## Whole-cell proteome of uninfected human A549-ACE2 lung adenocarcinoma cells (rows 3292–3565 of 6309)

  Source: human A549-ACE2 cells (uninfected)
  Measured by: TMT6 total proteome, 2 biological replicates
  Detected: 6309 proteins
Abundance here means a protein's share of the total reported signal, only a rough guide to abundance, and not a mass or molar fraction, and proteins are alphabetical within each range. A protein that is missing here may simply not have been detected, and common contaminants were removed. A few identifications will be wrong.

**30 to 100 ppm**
{"symbol": "ABHD16A", "protein": "Alpha/beta hydrolase domain-containing protein 16A"}
{"symbol": "ABI1", "protein": "Abl interactor 1"}
{"symbol": "ACTR1B", "protein": "Beta-centractin"}
{"symbol": "ADO", "protein": "2-aminoethanethiol dioxygenase"}
{"symbol": "ADPGK", "protein": "ADP-dependent glucokinase"}
{"symbol": "AGPAT3", "protein": "1-acyl-sn-glycerol-3-phosphate acyltransferase gamma"}
{"symbol": "AIDA", "protein": "Axin interactor, dorsalization-associated protein"}
{"symbol": "AKAP17A", "protein": "A-kinase anchor protein 17A"}
{"symbol": "ALAS1", "protein": "5-aminolevulinate synthase, non-specific, mitochondrial"}
{"symbol": "ANKS4B", "protein": "Ankyrin repeat and SAM domain-containing protein 4B"}
{"symbol": "ANP32E", "protein": "Acidic leucine-rich nuclear phosphoprotein 32 family member E"}
{"symbol": "ANTXR1", "protein": "Anthrax toxin receptor 1"}
{"symbol": "APC", "protein": "Adenomatous polyposis coli protein"}
{"symbol": "APIP", "protein": "Methylthioribulose-1-phosphate dehydratase"}
{"symbol": "APOOL", "protein": "MICOS complex subunit MIC27"}
{"symbol": "APPL2", "protein": "DCC-interacting protein 13-beta"}
{"symbol": "ARB2A", "protein": "Cotranscriptional regulator ARB2A"}
{"symbol": "ARHGAP29", "protein": "Rho GTPase-activating protein 29"}
{"symbol": "ARMC10", "protein": "Armadillo repeat-containing protein 10"}
{"symbol": "ARMC6", "protein": "Armadillo repeat-containing protein 6"}
{"symbol": "ARMC8", "protein": "Armadillo repeat-containing protein 8"}
{"symbol": "ARMCX3", "protein": "Armadillo repeat-containing X-linked protein 3"}
{"symbol": "ARPC1A", "protein": "Actin-related protein 2/3 complex subunit 1A"}
{"symbol": "ATPAF2", "protein": "ATP synthase mitochondrial F1 complex assembly factor 2"}
{"symbol": "AXL", "protein": "Receptor protein-tyrosine kinase"}
{"symbol": "BAD", "protein": "Bcl2-associated agonist of cell death"}
{"symbol": "BCHE", "protein": "Cholinesterase"}
{"symbol": "BRD2", "protein": "Bromodomain-containing protein 2"}
{"symbol": "BRD7", "protein": "Bromodomain-containing protein 7"}
{"symbol": "C1GALT1", "protein": "Glycoprotein-N-acetylgalactosamine 3-beta-galactosyltransferase 1"}
{"symbol": "C1GALT1C1", "protein": "C1GALT1-specific chaperone 1"}
{"symbol": "CCDC12", "protein": "Coiled-coil domain containing 12, isoform CRA_a"}
{"symbol": "CCNH", "protein": "Cyclin-H"}
{"symbol": "CCPG1", "protein": "Cell cycle progression protein 1"}
{"symbol": "CD55", "protein": "Complement decay-accelerating factor"}
{"symbol": "CD59", "protein": "CD59 glycoprotein"}
{"symbol": "CDYL", "protein": "Chromodomain Y-like protein"}
{"symbol": "CFAP20", "protein": "Cilia- and flagella-associated protein 20"}
{"symbol": "CFDP1", "protein": "Craniofacial development protein 1"}
{"symbol": "CHAF1A", "protein": "Chromatin assembly factor 1 subunit A"}
{"symbol": "COMMD5", "protein": "COMM domain-containing protein 5"}
{"symbol": "COPS6", "protein": "COP9 signalosome complex subunit 6"}
{"symbol": "COQ5", "protein": "2-methoxy-6-polyprenyl-1,4-benzoquinol methylase, mitochondrial"}
{"symbol": "COQ7", "protein": "5-demethoxyubiquinone hydroxylase, mitochondrial"}
{"symbol": "CPNE2", "protein": "Copine-2"}
{"symbol": "CREBBP", "protein": "CREB-binding protein"}
{"symbol": "CRELD2", "protein": "Protein disulfide isomerase CRELD2"}
{"symbol": "CWC27", "protein": "Spliceosome-associated protein CWC27 homolog"}
{"symbol": "CYB5A", "protein": "Cytochrome b5"}
{"symbol": "CYBA", "protein": "Cytochrome b-245 light chain"}
{"symbol": "CYFIP2", "protein": "Cytoplasmic FMR1-interacting protein 2"}
{"symbol": "DAB2", "protein": "Disabled homolog 2"}
{"symbol": "DCAF7", "protein": "DDB1- and CUL4-associated factor 7"}
{"symbol": "DCUN1D5", "protein": "DCN1-like protein 5"}
{"symbol": "DDAH1", "protein": "N(G),N(G)-dimethylarginine dimethylaminohydrolase 1"}
{"symbol": "DENND10P1", "protein": "Putative DENN domain-containing protein 10 B"}
{"symbol": "DHX35", "protein": "RNA helicase"}
{"symbol": "DIAPH3", "protein": "Protein diaphanous homolog 3"}
{"symbol": "DNAJC5", "protein": "DnaJ homolog subfamily C member 5"}
{"symbol": "DUSP12", "protein": "Dual specificity protein phosphatase 12"}
{"symbol": "DUSP3", "protein": "Dual specificity protein phosphatase 3"}
{"symbol": "EI24", "protein": "Etoposide-induced protein 2.4 homolog"}
{"symbol": "EIF4A2", "protein": "Eukaryotic initiation factor 4A-II"}
{"symbol": "ELMO1", "protein": "Engulfment and cell motility protein 1"}
{"symbol": "ELP3", "protein": "Elongator complex protein 3"}
{"symbol": "EP300", "protein": "Histone acetyltransferase"}
{"symbol": "EPM2AIP1", "protein": "EPM2A-interacting protein 1"}
{"symbol": "ERCC2", "protein": "General transcription and DNA repair factor IIH helicase subunit XPD"}
{"symbol": "ERG28", "protein": "Ergosterol biosynthetic protein 28 homolog"}
{"symbol": "EXOC6B", "protein": "Exocyst complex component"}
{"symbol": "EXOSC3", "protein": "Exosome complex component RRP40"}
{"symbol": "EXOSC6", "protein": "Exosome complex component MTR3"}
{"symbol": "FAM210A", "protein": "Protein FAM210A"}
{"symbol": "FAM98B", "protein": "Protein FAM98B"}
{"symbol": "FARS2", "protein": "Phenylalanyl-tRNA synthetase"}
{"symbol": "FBXO7", "protein": "F-box only protein 7"}
{"symbol": "FIS1", "protein": "Mitochondrial fission 1 protein"}
{"symbol": "FN3K", "protein": "Fructosamine-3-kinase"}
{"symbol": "FNBP1", "protein": "FNBP1 protein"}
{"symbol": "FUNDC2", "protein": "FUN14 domain-containing protein 2"}
{"symbol": "FUT8", "protein": "Alpha-(1,6)-fucosyltransferase"}
{"symbol": "GALNT1", "protein": "Polypeptide N-acetylgalactosaminyltransferase 1"}
{"symbol": "GCDH", "protein": "Glutaryl-CoA dehydrogenase, mitochondrial"}
{"symbol": "GGPS1", "protein": "Geranylgeranyl pyrophosphate synthase"}
{"symbol": "GORASP2", "protein": "Golgi reassembly-stacking protein 2"}
{"symbol": "GTF2H2C", "protein": "General transcription factor IIH subunit 2-like protein"}
{"symbol": "GULP1", "protein": "PTB domain-containing engulfment adapter protein 1"}
{"symbol": "HDDC2", "protein": "5'-deoxynucleotidase HDDC2"}
{"symbol": "HEBP2", "protein": "Heme-binding protein 2"}
{"symbol": "HIP1R", "protein": "Huntingtin-interacting protein 1-related protein"}
{"symbol": "HIRIP3", "protein": "HIRA-interacting protein 3"}
{"symbol": "HMGN2", "protein": "Non-histone chromosomal protein HMG-17"}
{"symbol": "HMGN5", "protein": "High mobility group nucleosome-binding domain-containing protein 5"}
{"symbol": "HPF1", "protein": "Histone PARylation factor 1"}
{"symbol": "HPGD", "protein": "15-hydroxyprostaglandin dehydrogenase [NAD(+)]"}
{"symbol": "HSF1", "protein": "Heat shock factor protein 1"}
{"symbol": "HSPE1-MOB4", "protein": "10 kDa heat shock protein, mitochondrial"}
{"symbol": "IFIT5", "protein": "Interferon-induced protein with tetratricopeptide repeats 5"}
{"symbol": "IKBKB", "protein": "Inhibitor of nuclear factor kappa-B kinase subunit beta"}
{"symbol": "INTS11", "protein": "Integrator complex subunit 11"}
{"symbol": "IRS2", "protein": "Insulin receptor substrate 2"}
{"symbol": "KIAA1217", "protein": "Sickle tail protein homolog"}
{"symbol": "KIDINS220", "protein": "Kinase D-interacting substrate of 220 kDa"}
{"symbol": "KIF20A", "protein": "Kinesin-like protein KIF20A"}
{"symbol": "KIF22", "protein": "Kinesin-like protein"}
{"symbol": "LAMP2", "protein": "Lysosome-associated membrane glycoprotein 2"}
{"symbol": "LENG1", "protein": "Leukocyte receptor cluster member 1"}
{"symbol": "LIN7C", "protein": "Protein lin-7 homolog C"}
{"symbol": "LMF2", "protein": "Lipase maturation factor 2"}
{"symbol": "LMTK2", "protein": "Serine/threonine-protein kinase LMTK2"}
{"symbol": "LPCAT2", "protein": "Lysophosphatidylcholine acyltransferase 2"}
{"symbol": "LRP12", "protein": "Low-density lipoprotein receptor-related protein 12"}
{"symbol": "LRSAM1", "protein": "E3 ubiquitin-protein ligase LRSAM1"}
{"symbol": "LRWD1", "protein": "Leucine-rich repeat and WD repeat-containing protein 1"}
{"symbol": "LSM1", "protein": "U6 snRNA-associated Sm-like protein LSm1"}
{"symbol": "LTV1", "protein": "Protein LTV1 homolog"}
{"symbol": "LYN", "protein": "Tyrosine-protein kinase Lyn"}
{"symbol": "LYPLAL1", "protein": "Lysophospholipase-like protein 1"}
{"symbol": "MACO1", "protein": "Macoilin"}
{"symbol": "MACROH2A1", "protein": "Core histone macro-H2A.1"}
{"symbol": "MAFK", "protein": "Transcription factor MafK"}
{"symbol": "MALT1", "protein": "Mucosa-associated lymphoid tissue lymphoma translocation protein 1"}
{"symbol": "MAP2K6", "protein": "Dual specificity mitogen-activated protein kinase kinase 6"}
{"symbol": "MAP3K7", "protein": "Mitogen-activated protein kinase kinase kinase 7"}
{"symbol": "MAPK3", "protein": "Mitogen-activated protein kinase"}
{"symbol": "MARCHF5", "protein": "E3 ubiquitin-protein ligase MARCHF5"}
{"symbol": "MAX", "protein": "Protein max"}
{"symbol": "MECR", "protein": "Enoyl-[acyl-carrier-protein] reductase, mitochondrial"}
{"symbol": "MEF2D", "protein": "Myocyte-specific enhancer factor 2D"}
{"symbol": "METTL5", "protein": "rRNA N(6)-adenosine-methyltransferase METTL5"}
{"symbol": "MGAT1", "protein": "Alpha-1,3-mannosyl-glycoprotein 2-beta-N-acetylglucosaminyltransferase"}
{"symbol": "MICAL1", "protein": "[F-actin]-monooxygenase MICAL1"}
{"symbol": "MMGT1", "protein": "ER membrane protein complex subunit 5"}
{"symbol": "MNAT1", "protein": "CDK-activating kinase assembly factor MAT1"}
{"symbol": "MORC2", "protein": "ATPase MORC2"}
{"symbol": "MPST", "protein": "3-mercaptopyruvate sulfurtransferase"}
{"symbol": "MRPL20", "protein": "Large ribosomal subunit protein bL20m"}
{"symbol": "MRPL9", "protein": "Large ribosomal subunit protein bL9m"}
{"symbol": "MRPS18A", "protein": "39S ribosomal protein S18a, mitochondrial"}
{"symbol": "MRPS21", "protein": "Small ribosomal subunit protein bS21m"}
{"symbol": "MRPS25", "protein": "Small ribosomal subunit protein mS25"}
{"symbol": "MRPS6", "protein": "Small ribosomal subunit protein bS6m"}
{"symbol": "MVD", "protein": "Diphosphomevalonate decarboxylase"}
{"symbol": "NACC1", "protein": "Nucleus accumbens-associated protein 1"}
{"symbol": "NARS2", "protein": "Asparaginyl-tRNA synthetase"}
{"symbol": "NAXE", "protein": "NAD(P)H-hydrate epimerase"}
{"symbol": "NDUFA11", "protein": "NADH dehydrogenase [ubiquinone] 1 alpha subcomplex subunit 11"}
{"symbol": "NDUFA7", "protein": "NADH dehydrogenase [ubiquinone] 1 alpha subcomplex subunit 7"}
{"symbol": "NDUFB11", "protein": "NADH dehydrogenase [ubiquinone] 1 beta subcomplex subunit 11, mitochondrial"}
{"symbol": "NELFA", "protein": "Negative elongation factor A"}
{"symbol": "NF2", "protein": "Merlin"}
{"symbol": "NFIC", "protein": "Nuclear factor 1"}
{"symbol": "NHERF2", "protein": "Na(+)/H(+) exchange regulatory cofactor NHE-RF2"}
{"symbol": "NOA1", "protein": "Nitric oxide-associated protein 1"}
{"symbol": "NOL10", "protein": "Nucleolar protein 10"}
{"symbol": "NRBP1", "protein": "Nuclear receptor-binding protein"}
{"symbol": "NSMAF", "protein": "Protein FAN"}
{"symbol": "NT5C", "protein": "5'(3')-deoxyribonucleotidase, cytosolic type"}
{"symbol": "NUDCD2", "protein": "NudC domain-containing protein 2"}
{"symbol": "NUP35", "protein": "Nucleoporin NUP35"}
{"symbol": "NUP62", "protein": "Nuclear pore glycoprotein p62"}
{"symbol": "OFD1", "protein": "Oral-facial-digital syndrome 1 protein"}
{"symbol": "OTUD6B", "protein": "Ubiquitinyl hydrolase 1"}
{"symbol": "OXSM", "protein": "3-oxoacyl-[acyl-carrier-protein] synthase, mitochondrial"}
{"symbol": "P0DN79", "protein": "Cystathionine beta-synthase-like protein"}
{"symbol": "PAXBP1", "protein": "PAX3- and PAX7-binding protein 1"}
{"symbol": "PBXIP1", "protein": "Pre-B-cell leukemia transcription factor-interacting protein 1"}
{"symbol": "PDCD2L", "protein": "Programmed cell death protein 2-like"}
{"symbol": "PDE1C", "protein": "Dual specificity calcium/calmodulin-dependent 3',5'-cyclic nucleotide phosphodiesterase 1C"}
{"symbol": "PITHD1", "protein": "PITH domain-containing protein 1"}
{"symbol": "PM20D2", "protein": "Xaa-Arg dipeptidase"}
{"symbol": "PMS2", "protein": "Mismatch repair endonuclease PMS2"}
{"symbol": "PNPLA8", "protein": "Calcium-independent phospholipase A2-gamma"}
{"symbol": "POF1B", "protein": "Protein POF1B"}
{"symbol": "POGLUT2", "protein": "Protein O-glucosyltransferase 2"}
{"symbol": "POLE3", "protein": "DNA polymerase epsilon subunit 3"}
{"symbol": "PPFIBP2", "protein": "Liprin-beta-2"}
{"symbol": "PPP1CC", "protein": "Serine/threonine-protein phosphatase"}
{"symbol": "PROSER2", "protein": "Proline and serine-rich protein 2"}
{"symbol": "PTMA", "protein": "Prothymosin alpha"}
{"symbol": "QRSL1", "protein": "Glutamyl-tRNA(Gln) amidotransferase subunit A, mitochondrial"}
{"symbol": "RAB12", "protein": "Ras-related protein Rab-12"}
{"symbol": "RAB27B", "protein": "Ras-related protein Rab-27B"}
{"symbol": "RAB3D", "protein": "Ras-related protein Rab-3D"}
{"symbol": "RABGGTB", "protein": "Geranylgeranyl transferase type-2 subunit beta"}
{"symbol": "RECQL5", "protein": "ATP-dependent DNA helicase Q5"}
{"symbol": "REPS1", "protein": "RalBP1-associated Eps domain-containing protein 1"}
{"symbol": "REXO2", "protein": "Oligoribonuclease, mitochondrial"}
{"symbol": "RICTOR", "protein": "Rapamycin-insensitive companion of mTOR"}
{"symbol": "RIOX1", "protein": "Ribosomal oxygenase 1"}
{"symbol": "RNPS1", "protein": "RNA-binding protein with serine-rich domain 1"}
{"symbol": "ROBO1", "protein": "Roundabout homolog 1"}
{"symbol": "ROR1", "protein": "Inactive tyrosine-protein kinase transmembrane receptor ROR1"}
{"symbol": "RPIA", "protein": "Ribose-5-phosphate isomerase"}
{"symbol": "RPL37A", "protein": "Large ribosomal subunit protein eL43"}
{"symbol": "RPRD1A", "protein": "Regulation of nuclear pre-mRNA domain-containing protein 1A"}
{"symbol": "RPRD1B", "protein": "Regulation of nuclear pre-mRNA domain-containing protein 1B"}
{"symbol": "RPS10", "protein": "Small ribosomal subunit protein eS10"}
{"symbol": "RPS12", "protein": "Small ribosomal subunit protein eS12"}
{"symbol": "RSL24D1", "protein": "Probable ribosome biogenesis protein RLP24"}
{"symbol": "RTCA", "protein": "RNA 3'-terminal phosphate cyclase"}
{"symbol": "RUFY2", "protein": "RUN and FYVE domain-containing protein 2"}
{"symbol": "RYBP", "protein": "RING1 and YY1-binding protein"}
{"symbol": "SAR1B", "protein": "GTP-binding protein SAR1b"}
{"symbol": "SCO2", "protein": "Protein SCO2 homolog, mitochondrial"}
{"symbol": "SDC1", "protein": "Syndecan-1"}
{"symbol": "SELENBP1", "protein": "Methanethiol oxidase"}
{"symbol": "SESTD1", "protein": "SEC14 domain and spectrin repeat-containing protein 1"}
{"symbol": "SETDB1", "protein": "Histone-lysine N-methyltransferase SETDB1"}
{"symbol": "SHCBP1", "protein": "SHC SH2 domain-binding protein 1"}
{"symbol": "SIRPA", "protein": "Tyrosine-protein phosphatase non-receptor type substrate 1"}
{"symbol": "SLC16A3", "protein": "Monocarboxylate transporter 4"}
{"symbol": "SLC35B2", "protein": "Adenosine 3'-phospho 5'-phosphosulfate transporter 1"}
{"symbol": "SLC35F6", "protein": "Solute carrier family 35 member F6"}
{"symbol": "SLX9", "protein": "Ribosome biogenesis protein SLX9 homolog"}
{"symbol": "SMARCD2", "protein": "SMARCD2 protein"}
{"symbol": "SMYD5", "protein": "Protein-lysine N-trimethyltransferase SMYD5"}
{"symbol": "SNAP25", "protein": "Synaptosomal-associated protein 25"}
{"symbol": "SNX15", "protein": "Sorting nexin-15"}
{"symbol": "SOCS6", "protein": "Suppressor of cytokine signaling 6"}
{"symbol": "SOD1", "protein": "Superoxide dismutase [Cu-Zn]"}
{"symbol": "SORD", "protein": "Sorbitol dehydrogenase"}
{"symbol": "SOS1", "protein": "Son of sevenless homolog 1"}
{"symbol": "SPAG7", "protein": "Sperm-associated antigen 7"}
{"symbol": "SPAST", "protein": "Spastin"}
{"symbol": "SPATA20", "protein": "Spermatogenesis-associated protein 20"}
{"symbol": "SPG21", "protein": "Maspardin"}
{"symbol": "SRGAP1", "protein": "SLIT-ROBO Rho GTPase-activating protein 1"}
{"symbol": "SSH3", "protein": "Protein phosphatase Slingshot homolog 3"}
{"symbol": "SSR1", "protein": "Signal sequence receptor subunit alpha"}
{"symbol": "STX7", "protein": "Syntaxin-7"}
{"symbol": "STXBP4", "protein": "Syntaxin-binding protein 4"}
{"symbol": "SUN2", "protein": "SUN domain-containing protein 2"}
{"symbol": "SYNPO", "protein": "Synaptopodin"}
{"symbol": "SYT1", "protein": "Synaptotagmin"}
{"symbol": "TAP1", "protein": "Antigen peptide transporter 1"}
{"symbol": "TAP2", "protein": "Antigen peptide transporter 2"}
{"symbol": "TBC1D13", "protein": "TBC1 domain family member 13"}
{"symbol": "TBC1D2B", "protein": "TBC1 domain family member 2B"}
{"symbol": "TDRD3", "protein": "Tudor domain-containing protein 3"}
{"symbol": "TIMELESS", "protein": "Protein timeless homolog"}
{"symbol": "TLK1", "protein": "Serine/threonine-protein kinase tousled-like 1"}
{"symbol": "TMEM126A", "protein": "Transmembrane protein 126A"}
{"symbol": "TMEM33", "protein": "Transmembrane protein 33"}
{"symbol": "TMEM70", "protein": "Transmembrane protein 70, mitochondrial"}
{"symbol": "TOM1L1", "protein": "TOM1-like protein 1"}
{"symbol": "TRABD", "protein": "TraB domain-containing protein"}
{"symbol": "TSPAN6", "protein": "Tetraspanin-6"}
{"symbol": "TUBB6", "protein": "Tubulin beta-6 chain"}
{"symbol": "TUBGCP4", "protein": "Gamma-tubulin complex component 4"}
{"symbol": "UBAC1", "protein": "Ubiquitin-associated domain-containing protein 1"}
{"symbol": "UBAC2", "protein": "Ubiquitin-associated domain-containing protein 2"}
{"symbol": "UBE2I", "protein": "SUMO-conjugating enzyme UBC9"}
{"symbol": "UBP1", "protein": "Upstream-binding protein 1"}
{"symbol": "UCHL3", "protein": "Ubiquitin carboxyl-terminal hydrolase"}
{"symbol": "UPP1", "protein": "Uridine phosphorylase 1"}
{"symbol": "USE1", "protein": "Vesicle transport protein USE1"}
{"symbol": "USP16", "protein": "Ubiquitin carboxyl-terminal hydrolase 16"}
{"symbol": "USP19", "protein": "Ubiquitin carboxyl-terminal hydrolase 19"}
{"symbol": "USP25", "protein": "Ubiquitin carboxyl-terminal hydrolase 25"}
{"symbol": "USP48", "protein": "Ubiquitin carboxyl-terminal hydrolase 48"}
{"symbol": "UTP23", "protein": "rRNA-processing protein UTP23 homolog"}
{"symbol": "UXT", "protein": "Protein UXT"}
{"symbol": "VPS26B", "protein": "Vacuolar protein sorting-associated protein 26B"}
{"symbol": "VPS50", "protein": "Syndetin"}
{"symbol": "WDR4", "protein": "tRNA (guanine-N(7)-)-methyltransferase non-catalytic subunit WDR4"}
{"symbol": "WDR45B", "protein": "WD repeat domain phosphoinositide-interacting protein 3"}
{"symbol": "WDR73", "protein": "Integrator complex assembly factor WDR73"}
{"symbol": "WIPF2", "protein": "WAS/WASL-interacting protein family member 2"}
{"symbol": "XPO4", "protein": "Exportin-4"}
{"symbol": "XPR1", "protein": "Solute carrier family 53 member 1"}
{"symbol": "ZNF579", "protein": "Zinc finger protein 579"}
{"symbol": "ZNF622", "protein": "Cytoplasmic 60S subunit biogenesis factor ZNF622"}
{"symbol": "ZNF768", "protein": "Zinc finger protein 768"}